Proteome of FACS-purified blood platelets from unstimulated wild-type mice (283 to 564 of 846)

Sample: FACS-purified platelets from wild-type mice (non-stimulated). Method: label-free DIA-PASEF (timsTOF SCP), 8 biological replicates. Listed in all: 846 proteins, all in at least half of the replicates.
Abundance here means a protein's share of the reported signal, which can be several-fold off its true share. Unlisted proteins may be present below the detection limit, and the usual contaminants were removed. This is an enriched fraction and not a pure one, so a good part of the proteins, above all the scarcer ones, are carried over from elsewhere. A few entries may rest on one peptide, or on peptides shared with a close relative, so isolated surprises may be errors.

Gclm [O09172]: 0.047%; Ptprj [Q64455]: 0.047%, known location: cell membrane and cell projection; Rasa3 [Q60790]: 0.047%; Ckb [Q04447]: 0.047%, known location: cytoplasm and cytosol; Atp5pd [Q9DCX2]: 0.047%, known location: mitochondrion; Ganab [Q8BHN3]: 0.046%, known location: endoplasmic reticulum and Golgi; Aco2 [Q99KI0]: 0.046%, known location: mitochondrion; Psma5 [Q9Z2U1]: 0.046%, known location: cytoplasm and nucleus; Glo1 [Q9CPU0]: 0.046%; Nampt [Q99KQ4]: 0.045%, known location: nucleus and cytoplasm; Psma2 [P49722]: 0.045%, known location: cytoplasm and nucleus; Cox6c [Q9CPQ1]: 0.045%, known location: mitochondrion; Iah1 [Q9DB29]: 0.045%; Eif4e [P63073]: 0.045%, known location: cytoplasm and p-body; Akr1b1 [P45376]: 0.045%, known location: cytoplasm; Slc25a3 [Q8VEM8]: 0.045%, known location: mitochondrion; Rpl10l/Rpl10 [P86048]: 0.044%, known location: cytoplasm; Rpl15 [Q9CZM2]: 0.044%, known location: cytoplasm; Cct2 [P80314]: 0.044%, known location: cytoplasm; Prkca [P20444]: 0.044%, known location: cytoplasm and cell membrane; Cp [Q61147]: 0.044%, found in 7 of 8, known location: secreted; Skap2 [Q3UND0]: 0.044%, known location: cytoplasm; Cndp2 [Q9D1A2]: 0.044%, known location: cytoplasm.
Alox5ap [P30355]: 0.044%, known location: nucleus and endoplasmic reticulum; Ass1 [P16460]: 0.044%, known location: cytoplasm and cytosol; Pgrmc1 [O55022]: 0.044%, known location: microsome membrane and endoplasmic reticulum; Cct6a [P80317]: 0.044%, known location: cytoplasm; Cd44 [P15379]: 0.043%, known location: cell membrane and cell projection; Arpc5 [Q9CPW4]: 0.043%, known location: cytoplasm and cytoskeleton; Lgalsl [Q8VED9]: 0.043%; Uba1y/Uba1 [P31254]: 0.043%; Tecr [Q9CY27]: 0.043%, known location: endoplasmic reticulum; Slamf1 [Q9QUM4]: 0.043%, found in 7 of 8, known location: cell membrane; Cdc42 [P60766]: 0.043%, found in 7 of 8, known location: cell membrane and midbody; Prdx5 [P99029]: 0.043%, known location: mitochondrion and cytoplasm; Uqcr10 [Q8R1I1]: 0.043%, known location: mitochondrion; Cox4i1 [P19783]: 0.042%, known location: mitochondrion; Tmed9 [Q99KF1]: 0.042%, known location: endoplasmic reticulum and Golgi; Glud1 [P26443]: 0.042%, known location: mitochondrion and endoplasmic reticulum; Iqgap1 [Q9JKF1]: 0.042%, known location: cell membrane and nucleus; Abracl [Q4KML4]: 0.042%; Hspa4 [Q61316]: 0.042%, known location: cytoplasm; Rhoa [Q9QUI0]: 0.042%, known location: cell membrane and cytoplasm; Gnb2/Gnb4 [P62880]: 0.042%, known location: cytoplasm and perinuclear region; Uqcrfs1 [Q9CR68]: 0.042%, known location: mitochondrion; Clint1 [Q99KN9]: 0.042%, known location: cytoplasm and perinuclear region.
Pls1 [Q3V0K9]: 0.041%, known location: cytoplasm and cell projection; Dap [Q91XC8]: 0.041%, found in 6 of 8; Atp6v1a [P50516]: 0.041%, known location: cytoplasm and cytosol; Stip1 [Q60864]: 0.041%, known location: cytoplasm and nucleus; Psma3 [O70435]: 0.041%, known location: cytoplasm and nucleus; Rps12 [P63323]: 0.041%, found in 7 of 8, known location: nucleus and nucleolus; Anxa2 [P07356]: 0.041%, known location: secreted and extracellular space; Serpina3k [A0A0R4J0I1]: 0.041%; Dnaja1 [P63037]: 0.041%, known location: membrane and cytoplasm; Insrr [Q9WTL4]: 0.04%, known location: membrane; Blvrb [Q923D2]: 0.04%, known location: cytoplasm; Hp [Q61646]: 0.04%, known location: secreted; Sod2 [P09671]: 0.04%, known location: mitochondrion; Eif5a [P63242]: 0.039%, known location: cytoplasm and nucleus; Plcg2 [Q8CIH5]: 0.039%, known location: membrane raft; Hpcal1 [P62748]: 0.039%, known location: membrane; Angpt1 [O08538]: 0.039%, known location: secreted; Psma4 [Q9R1P0]: 0.039%, known location: cytoplasm and nucleus; Strn [O55106]: 0.039%, known location: cytoplasm and membrane; Rab2a [P53994]: 0.039%, found in 7 of 8, known location: endoplasmic reticulum and melanosome; Cnn2 [Q08093]: 0.039%; Gp6 [P0C191]: 0.039%, known location: cell membrane; Vdac3 [Q60931]: 0.039%, known location: mitochondrion and membrane.
Smap1 [Q91VZ6]: 0.039%, known location: cell membrane; Pa2g4 [P50580]: 0.039%, known location: cytoplasm and nucleus; Ppm1b [P36993]: 0.038%, known location: cytoplasm and cytosol; Mri1 [Q9CQT1]: 0.038%, known location: cytoplasm and nucleus; Nherf1 [P70441]: 0.038%, known location: cytoplasm and apical cell membrane; Csrp1 [P97315]: 0.038%, known location: nucleus; Syk [P48025]: 0.038%, known location: cell membrane and cytoplasm; Ube2o [Q6ZPJ3]: 0.038%, known location: cytoplasm and nucleus; Sdhb [Q9CQA3]: 0.037%, known location: mitochondrion; Fhl3 [Q9R059]: 0.037%, known location: nucleus and cytoplasm; Aldh9a1 [Q9JLJ2]: 0.037%, known location: cytoplasm and cytosol; S100a6 [P14069]: 0.037%, found in 7 of 8, known location: nucleus and cytoplasm; Gpx1 [P11352]: 0.037%, known location: cytoplasm and mitochondrion; Clta [O08585]: 0.037%, known location: cytoplasmic vesicle membrane and membrane; Atp5mk [Q78IK2]: 0.037%, known location: mitochondrion; Lta4h [P24527]: 0.037%, found in 7 of 8, known location: cytoplasm; Ddost [O54734]: 0.037%, known location: endoplasmic reticulum; Serpine2 [Q07235]: 0.037%, known location: secreted and extracellular space; Afg2a/Katnal2 [Q3UMC0]: 0.036%, found in 7 of 8, known location: cytoplasm and mitochondrion; Hspe1 [Q64433]: 0.036%, known location: mitochondrion; Vps16 [Q920Q4]: 0.036%, found in 6 of 8, known location: late endosome membrane and lysosome; Fyb1 [O35601]: 0.036%, known location: cytoplasm and nucleus; Capza2 [P47754]: 0.036%.
Atp2a3 [B1ATS5]: 0.036%; Psme2 [P97372]: 0.036%; Grn [P28798]: 0.036%, known location: secreted and lysosome; Septin11 [Q8C1B7]: 0.035%, known location: cytoplasm and cytoskeleton; Tpm2 [A2AIM4]: 0.035%; Septin7 [O55131]: 0.035%, known location: cytoplasm and chromosome; Creg1 [O88668]: 0.035%, known location: secreted; Sh3bgrl2 [Q8BG73]: 0.035%, known location: nucleus; Rpl3 [P27659]: 0.035%, found in 6 of 8, known location: nucleus and nucleolus; Dnpep [Q9Z2W0]: 0.034%, known location: cytoplasm; Arrb1 [Q8BWG8]: 0.034%, found in 7 of 8, known location: cytoplasm and nucleus; Rnh1 [Q91VI7]: 0.034%, known location: cytoplasm and nucleus; Pgm2 [Q7TSV4]: 0.034%, found in 7 of 8, known location: cytoplasm and cytosol; Pfkp [Q9WUA3]: 0.034%, known location: cytoplasm; Hyou1 [Q9JKR6]: 0.034%, known location: endoplasmic reticulum; Blmh [Q8R016]: 0.034%, known location: cytoplasm and cytoplasmic granule; Asah1 [Q9WV54]: 0.034%, known location: lysosome and secreted; Capzb [A2AMW0]: 0.034%; Lman2 [Q9DBH5]: 0.034%, known location: Golgi; Nt5c3b [Q3UFY7]: 0.034%, known location: cytoplasm; Arhgap1 [Q5FWK3]: 0.033%, known location: cytoplasm; F10 [O88947]: 0.033%, known location: secreted; Arpc4 [P59999]: 0.033%, known location: cytoplasm and cytoskeleton.
Hnrnpf/Hnrnph1/Hnrnph2 [Q9Z2X1]: 0.033%, known location: nucleus and nucleoplasm; Eppk1 [Q8R0W0]: 0.033%, found in 7 of 8, known location: cytoplasm and cytoskeleton; Nmes1 [Q810Q5]: 0.033%, known location: nucleus; Psme1 [P97371]: 0.033%; Scamp2 [Q9ERN0]: 0.033%, known location: Golgi and recycling endosome membrane; Acadm [P45952]: 0.033%, known location: mitochondrion; Rpl6 [P47911]: 0.032%, known location: cytoplasm and cytosol; Arpc1b [Q9WV32]: 0.032%, known location: cytoplasm and cytoskeleton; Tbxas1 [P36423]: 0.032%, known location: endoplasmic reticulum; Vav1/Vav3 [P27870]: 0.032%; Psmb1 [O09061]: 0.032%, known location: cytoplasm and nucleus; Gsr [P47791]: 0.032%, known location: mitochondrion and cytoplasm; Dusp3 [Q9D7X3]: 0.032%, known location: nucleus and cytoplasm; Eif4a1/Eif4a2 [P60843]: 0.032%, known location: cytoplasm and perinuclear region; Ces1c [P23953]: 0.032%, known location: endoplasmic reticulum; Uqcrh [P99028]: 0.031%, found in 7 of 8, known location: mitochondrion; Cmpk1 [Q9DBP5]: 0.031%, known location: nucleus and cytoplasm; Psmb6 [Q60692]: 0.031%, known location: cytoplasm and nucleus; St13 [Q99L47]: 0.031%, known location: cytoplasm; Atic [Q9CWJ9]: 0.031%, known location: cytoplasm and cytosol; Reep5 [Q60870]: 0.031%, known location: endoplasmic reticulum and sarcoplasmic reticulum membrane; Sh3bgrl [Q9JJU8]: 0.031%, known location: cytoplasm and cytosol; Dbi [P31786]: 0.031%, known location: endoplasmic reticulum and Golgi.
Rab5c/Rab5b/Rab5a [P35278]: 0.031%, known location: cell membrane and early endosome membrane; Jup [Q02257]: 0.031%, found in 6 of 8, known location: cell junction and adherens junction; Tpt1 [P63028]: 0.031%, known location: cytoplasm; Ezr [P26040]: 0.031%, found in 5 of 8, known location: apical cell membrane and cell projection; Stx7 [O70439]: 0.031%, known location: early endosome membrane; Dars1 [Q922B2]: 0.031%, known location: cytoplasm; Rps21 [Q9CQR2]: 0.03%, known location: cytoplasm and cytosol; Rab26/Rab37 [Q504M8]: 0.03%, found in 7 of 8, known location: cytoplasmic vesicle and secretory vesicle membrane; Rdx [P26043]: 0.03%, known location: cell membrane and cytoplasm; Idh1 [O88844]: 0.03%, known location: cytoplasm and cytosol; Slc25a24 [Q8BMD8]: 0.03%, known location: mitochondrion; Tgfb1 [P04202]: 0.03%, known location: secreted and extracellular space; G6pdx [Q00612]: 0.03%, known location: cytoplasm and cytosol; Tspo [P50637]: 0.03%, known location: mitochondrion and membrane; Psma7 [Q9Z2U0]: 0.03%, known location: cytoplasm and nucleus; Fcer1g [P20491]: 0.03%, known location: cell membrane; Nt5c3a [Q9D020]: 0.03%, known location: cytoplasm; Mapk1/Mapk6/Mapk3/… [P63085]: 0.03%, known location: cytoplasm and cytoskeleton; Aspm [Q8CJ27]: 0.03%, found in 7 of 8, known location: cytoplasm and cytoskeleton; Hnrnpu [Q8VEK3]: 0.03%, known location: nucleus and chromosome; Akr1b7/Akr1b8 [P21300]: 0.03%, known location: cytoplasm; Eef2 [P58252]: 0.03%, known location: cytoplasm and nucleus; Atox1 [O08997]: 0.029%.
Septin2 [P42208]: 0.029%, known location: cytoplasm and cytoskeleton; Ly6g6f [B2RXM6]: 0.029%; Pitpna [P53810]: 0.029%, known location: cytoplasm and nucleus; Rgs10 [Q9CQE5]: 0.029%, known location: cytoplasm and cytosol; Ighm [P01872]: 0.029%, known location: secreted and cell membrane; Cat [P24270]: 0.029%, known location: peroxisome; Gipc1 [Q9Z0G0]: 0.029%, known location: cytoplasm and membrane; Pgm1 [Q9D0F9]: 0.029%, known location: cytoplasm; Fh [P97807]: 0.029%, known location: mitochondrion and cytoplasm; Capn2 [O08529]: 0.029%, known location: cytoplasm and cell membrane; Tmx3 [Q8BXZ1]: 0.028%, found in 7 of 8, known location: endoplasmic reticulum; Ptges3 [Q9R0Q7]: 0.028%, known location: cytoplasm; Psmb4 [P99026]: 0.028%, known location: cytoplasm and nucleus; Atp6v1e1 [P50518]: 0.028%, found in 6 of 8, known location: apical cell membrane and cytoplasmic vesicle; Uqcrc1 [Q9CZ13]: 0.028%, known location: mitochondrion; Pde3a [Q9Z0X4]: 0.028%, known location: membrane and cytoplasm; Phb2 [O35129]: 0.028%, known location: mitochondrion and cytoplasm; Pdlim7 [Q3TJD7]: 0.028%, known location: cytoplasm and cytoskeleton; Lamp1 [P11438]: 0.028%, known location: lysosome and endosome membrane; Hmgb2 [P30681]: 0.028%, known location: nucleus and chromosome; Tubb5 [P99024]: 0.028%, known location: cytoplasm and cytoskeleton; Mylk [Q6PDN3]: 0.028%, known location: cytoplasm and cell projection; Atp5f1d [Q9D3D9]: 0.028%, known location: mitochondrion.
Pdcd6ip [Q9WU78]: 0.027%, known location: cytoplasm and cytosol; Glod4 [Q9CPV4]: 0.027%, found in 7 of 8, known location: mitochondrion; Ahsg [P29699]: 0.027%, found in 7 of 8, known location: secreted; Rgs18 [Q99PG4]: 0.027%, known location: cytoplasm; Tmed2 [Q9R0Q3]: 0.027%, known location: cytoplasmic vesicle membrane and cytoplasmic vesicle; Pabpc1 [P29341]: 0.027%, known location: cytoplasm and stress granule; Ube2n [P61089]: 0.027%, known location: nucleus and cytoplasm; Ssr4 [Q62186]: 0.027%, found in 5 of 8, known location: endoplasmic reticulum; Atp5f1e [P56382]: 0.027%, known location: mitochondrion; Diaph1 [O08808]: 0.027%, known location: cell membrane and cell projection; Cct5 [P80316]: 0.027%, known location: cytoplasm and cytoskeleton; Gp5 [Q9QZU3]: 0.027%; Eef1d [P57776]: 0.027%, known location: nucleus; Rer1 [Q9CQU3]: 0.026%, known location: Golgi; Otub1 [Q7TQI3]: 0.026%, known location: cytoplasm; Eif3b [Q8JZQ9]: 0.026%, known location: cytoplasm and stress granule; Atp5po [Q9DB20]: 0.026%, known location: mitochondrion; Emilin1 [Q99K41]: 0.026%, known location: secreted and extracellular space; Epb41/Epb41l3 [P48193]: 0.026%, found in 7 of 8, known location: nucleus and cytoplasm; Acads [Q07417]: 0.026%, known location: mitochondrion; Lyz1 [P17897]: 0.026%, found in 7 of 8, known location: secreted; Hnrnpk [P61979]: 0.026%, known location: cytoplasm and nucleus; Eloc [P83940]: 0.025%, known location: nucleus.
Capg [Q99LB4]: 0.025%; Inf2 [Q0GNC1]: 0.025%, found in 7 of 8, known location: cytoplasm and perinuclear region; Nipsnap3b [Q9CQE1]: 0.025%, known location: cytoplasm and cytosol; Rab7a [P51150]: 0.025%, known location: cytoplasmic vesicle and phagosome membrane; Slc25a1 [Q8JZU2]: 0.025%, known location: mitochondrion; Gda [Q9R111]: 0.025%; Ahcy [P50247]: 0.025%, known location: cytoplasm and melanosome; Cox5a [P12787]: 0.025%, known location: mitochondrion; Psmb2 [Q9R1P3]: 0.025%, known location: cytoplasm and nucleus; Vdac1 [Q60932]: 0.024%, known location: mitochondrion and cell membrane; Lgals3bp [Q07797]: 0.024%, known location: secreted and extracellular space; Adam10 [O35598]: 0.024%, known location: cell membrane and Golgi; Arpc1a [Q9R0Q6]: 0.024%, known location: cytoplasm and cytoskeleton; Atp8a1 [P70704]: 0.024%, known location: cytoplasmic vesicle and secretory vesicle; Rpl5 [P47962]: 0.024%, known location: cytoplasm and nucleus; Sec23a [Q01405]: 0.024%, found in 6 of 8, known location: cytoplasmic vesicle and copii-coated vesicle membrane; Atp6v1b2 [P62814]: 0.024%, known location: apical cell membrane and melanosome; Cdk14/Cdk1/Cdk4/… [O35495]: 0.024%, found in 6 of 8, known location: cell membrane and cytoplasm; Arhgap45 [Q3TBD2]: 0.024%, known location: cytoplasm and cell projection; Habp4 [Q9JKS5]: 0.024%, found in 6 of 8, known location: nucleus and cytoplasm; Gusb [P12265]: 0.024%, found in 7 of 8, known location: lysosome and endoplasmic reticulum; Stom [P54116]: 0.024%, known location: cell membrane and cytoplasm; Eif3a [P23116]: 0.023%, known location: cytoplasm and cytoskeleton.
Rack1 [P68040]: 0.023%, known location: cell membrane and cytoplasm; Apoe [P08226]: 0.023%, known location: secreted and extracellular space; Ndrg1 [Q62433]: 0.023%, found in 6 of 8, known location: cytoplasm and cytosol; Ap2m1 [P84091]: 0.023%, known location: cell membrane and membrane; Rps23 [P62267]: 0.023%, known location: cytoplasm and cytosol; Selenbp1/Selenbp2 [P17563]: 0.023%, known location: nucleus and cytoplasm; Cpt2 [P52825]: 0.023%, known location: mitochondrion; Igtp [Q9DCE9]: 0.023%, known location: endoplasmic reticulum and cytoplasmic vesicle membrane; Lamp2 [P17047]: 0.023%, found in 7 of 8, known location: lysosome and endosome membrane; F11r [O88792]: 0.023%, known location: cell junction and tight junction; Ighg2b [A0A075B5P3]: 0.023%; Mcu [Q3UMR5]: 0.023%, found in 7 of 8, known location: mitochondrion; M6pr [P24668]: 0.022%, known location: lysosome; F13a1 [Q8BH61]: 0.022%, known location: cytoplasm and secreted; Cyb5r3 [Q9DCN2]: 0.022%, known location: endoplasmic reticulum and mitochondrion; Slc25a4 [P48962]: 0.022%, known location: mitochondrion and membrane; Acaa2 [Q8BWT1]: 0.022%, known location: mitochondrion; Twf2 [Q9Z0P5]: 0.022%, known location: cytoplasm and cytoskeleton; Rplp0 [P14869]: 0.022%, known location: nucleus and cytoplasm; Gnaz [O70443]: 0.022%, known location: membrane; Mlec [Q6ZQI3]: 0.022%, known location: endoplasmic reticulum; Uqcrc2 [Q9DB77]: 0.022%, known location: mitochondrion; Rab21 [P35282]: 0.022%, known location: endoplasmic reticulum and Golgi.
Lyn [P25911]: 0.022%, found in 7 of 8, known location: cell membrane and nucleus; Ap1b1/Ap2b1 [O35643]: 0.022%, known location: cytoplasmic vesicle and clathrin-coated vesicle membrane; Mtco1 [P00397]: 0.021%, found in 7 of 8, known location: mitochondrion; Naga [Q9QWR8]: 0.021%, known location: lysosome; Cox7a2 [P48771]: 0.021%, known location: mitochondrion; Sdha [Q8K2B3]: 0.021%, known location: mitochondrion; Mob1b/Mob1a [Q8BPB0]: 0.021%, known location: cytoplasm and nucleus; Gnaq [P21279]: 0.021%, known location: cell membrane and Golgi; Sec11c [Q9D8V7]: 0.021%, found in 7 of 8, known location: endoplasmic reticulum; H2ac21/H2ac20/Hist2h2aa1 [Q64522]: 0.021%, found in 7 of 8, known location: nucleus and chromosome; Ptpa [P58389]: 0.021%, found in 7 of 8, known location: cytoplasm and nucleus; Cct8 [P42932]: 0.021%, known location: cytoplasm and cytoskeleton; Hck [P08103]: 0.021%, known location: cytoplasmic vesicle and secretory vesicle; Eif1a/Eif1ax [Q60872]: 0.021%, known location: cytoplasm; Vps29 [Q9QZ88]: 0.021%, known location: cytoplasm and membrane; Atl3 [Q91YH5]: 0.021%, found in 6 of 8, known location: endoplasmic reticulum; Psmd2 [Q8VDM4]: 0.021%; Rps18 [P62270]: 0.021%, known location: cytoplasm; Prkar2b [P31324]: 0.021%, known location: cytoplasm and cell membrane; Rps15a [P62245]: 0.021%, found in 7 of 8, known location: cytoplasm and nucleus; Uqcrb [Q9D855]: 0.021%, known location: mitochondrion; Stxbp2 [Q64324]: 0.021%; Rab27a [Q9ERI2]: 0.021%, known location: membrane and melanosome.
Rpl28 [P41105]: 0.02%, known location: cytoplasm; Hadhb [Q99JY0]: 0.02%, known location: mitochondrion and endoplasmic reticulum; Dlst [Q9D2G2]: 0.02%, found in 6 of 8, known location: mitochondrion and nucleus; Serpina1b [P22599]: 0.02%, known location: secreted; Tufm [Q8BFR5]: 0.02%, known location: mitochondrion; Septin9 [Q80UG5]: 0.02%, known location: cytoplasm and cytoskeleton.